Title: Clathrin light chain A (Clta), Rattus norvegicus [P08081]

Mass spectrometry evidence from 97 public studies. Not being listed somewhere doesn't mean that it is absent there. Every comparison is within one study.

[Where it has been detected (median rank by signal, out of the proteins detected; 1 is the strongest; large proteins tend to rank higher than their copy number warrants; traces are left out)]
* nucleus accumbens [#170 of 5900 (2 studies, 120 to 220)]
* cerebral cortex [#240 of 3900 (1 study)]
* kidney tubules [#300 of 5900 (1 study)]
* cerebellum molecular layer [#280 of 5100 (1 study)]
* brain [#250 of 3200 (9 studies, middle half 190 to 300)]
* neocortex [#260 of 3300 (1 study)]
* spleen [#230 of 2600 (1 study)]
* cortical neurons [#330 of 4700 (1 study)]
* medial prefrontal cortex [#330 of 4500 (1 study)]
* lung [#350 of 5100 (3 studies, 320 to 440)]
* cerebellar white matter [#350 of 4900 (1 study)]
* visual cortex [#220 of 1900 (1 study)]
* medial amygdala [#340 of 4500 (1 study)]
* hippocampus [#330 of 4200 (10 studies, middle half 230 to 350)]
* kidney [#330 of 4000 (6 studies, 240 to 430)]
* submandibular gland [#380 of 4700 (1 study)]
* frontal cortex [#430 of 5800 (2 studies, 300 to 560)]
* bone marrow mesenchymal stromal cells [#490 of 7300 (1 study)]
* glomerulus [#480 of 6200 (1 study)]
* spinal cord [#500 of 5500 (4 studies, 230 to 820)]
* spinal dorsal horn [#280 of 1700 (1 study)]
* primitive heart tube [#680 of 7100 (1 study)]
* retina [#160 of 350 (1 study)]
* heart primordium [#740 of 7200 (1 study)]
* INS-1 832/13 cells [#500 of 3200 (1 study)]
* trigeminal ganglion [#620 of 4800 (1 study)]
* NR8383 cells [#580 of 3700 (2 studies, 580 to 590)]
* oligodendrocyte precursor cells [#610 of 3400 (1 study)]
* RCS cells [#680 of 3400 (1 study)]
* C6 cells [#400 of 1100 (2 studies, 260 to 530)]
* atrial cardiomyocytes [#810 of 4400 (1 study)]
* lateral septum [#770 of 3800 (1 study)]
* periodontal ligament [#320 of 600 (1 study)]
* NR8383 macrophages [#480 of 1300 (1 study)]
* testis [#740 of 3000 (4 studies, 650 to 760)]
* bronchoalveolar lavage fluid [#470 of 1100 (1 study)]
* spermatocytes [#1000 of 4300 (1 study)]
* liver [#970 of 3400 (11 studies, middle half 670 to 1100)]
* spermatids [#1100 of 4200 (1 study)]
* PC12 cells [#1000 of 3600 (3 studies, 600 to 1600)]
* cardiac fibroblasts [#1000 of 2800 (1 study)]
* cardiomyocytes [#1300 of 4000 (3 studies, 670 to 1300)]
* R28 cells [#1300 of 4200 (1 study)]
* skeletal muscle [#1100 of 2600 (2 studies)]
* cerebrospinal fluid [#670 of 990 (1 study)]
* colon [#910 of 1800 (1 study)]
* heart [#1400 of 4200 (6 studies, 510 to 2200)]
* ependymal cells [#750 of 1100 (1 study)]
* right atrium [#1700 of 5700 (1 study)]
* astrocytes [#1400 of 3700 (1 study)]
* left atrium [#1800 of 5600 (1 study)]
* thymus [#1500 of 3800 (1 study)]
* Sertoli cells [#1700 of 4400 (1 study)]
* primary hepatocytes [#1200 of 2200 (1 study)]
* right ventricle [#2000 of 5300 (1 study)]
* heart ventricle [#1300 of 2100 (1 study)]
* cochlea [#1300 of 2000 (1 study)]
* INS-1E cells [#2300 of 6300 (2 studies, 1700 to 2900)]
* heart left ventricle [#1700 of 3400 (3 studies, 1500 to 2100)]
* left ventricle [#2200 of 5400 (1 study)]
* ovary [#1500 of 2400 (1 study)]
* INS-1 cells [#2400 of 5000 (1 study)]
* cultured neuronal cells [#2800 of 6300 (1 study)]
* neurointermediate lobe of pituitary [#3300 of 7400 (2 studies, 1800 to 4800)]

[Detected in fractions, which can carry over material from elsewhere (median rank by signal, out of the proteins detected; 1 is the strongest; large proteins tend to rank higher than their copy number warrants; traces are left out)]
* frontal cortex, synaptosomes [#560 of 6700 (1 study)]
* hippocampus, synaptosomes [#400 of 2100 (1 study)]
* liver, microsomes [#720 of 5400 (1 study)]
* INS-1E cells, nucleus [#1400 of 9300 (1 study)]
* hippocampus, synaptoneurosomes [#1100 of 3800 (1 study)]
* INS-1E cells, cytoplasm [#1900 of 6800 (1 study)]

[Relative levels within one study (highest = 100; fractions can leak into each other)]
* brain 100, spleen 61, kidney 52, lung 31, down to skeletal muscle 7
* kidney 100, lung 58, testis 31, skeletal muscle 16
* brain 100, kidney 86, liver 37, testis 31
* fractions of INS-1E cells: nucleus 100, cytoplasm 51, whole 33, membranes 15

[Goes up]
* angiotumoroid (tumor cells plus microvascular fragments) vs tumor cell spheroid [angiotumoroids of primary rat breast tumor cells co-cultured with adipose-derived microvascular fragments in low-attachment culture vs spheroids of primary rat breast tumor cells grown in low-attachment culture]: 1.7x (n=4)

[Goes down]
* 7-day myotubes vs undifferentiated myoblasts [membrane-enriched fraction of rat L6 myoblast cell line differentiated into myotubes]: 1.8x (n=3)

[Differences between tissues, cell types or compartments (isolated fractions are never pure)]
* synaptic vesicle fraction vs synaptosome fraction [Rattus norvegicus brain]: 70x lower (n=3)
* brain vs liver [Rattus norvegicus]: 2.8x higher (n=3)
* defect callus with scaffold vs contralateral bone, diabetic rats, 21 days [femoral bone tissue of rats]: 1.5x higher (n=4)
* membrane fraction vs total lysate [Rattus norvegicus INS-1E cells]: 2.4x lower (n=3)
* nucleus vs total lysate [Rattus norvegicus INS-1E cells]: 2.8x higher (n=3)
* kidney vs liver [Rattus norvegicus]: 2.3x higher (n=3)
* tubules vs glomeruli, after ex vivo perifusion [Rattus norvegicus]: 2x higher (n=3)
* liver vs brain [Rattus norvegicus]: 3.6x lower (n=8, technical repeats)
* lung vs kidney [Rattus norvegicus]: 1.8x lower (n=4)
* skeletal muscle vs liver, both fresh frozen [Rattus norvegicus]: 3.3x lower (n=4)
* leg muscle vs kidney [Rattus norvegicus]: 5.6x lower (n=4)
* testis vs kidney [Rattus norvegicus]: 3.1x lower (n=4)

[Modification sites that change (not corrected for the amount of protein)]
* S105 phosphorylation (P08081): DNP vs untreated [differentiated rat L6 myotubes]: 1.8x higher (n=4)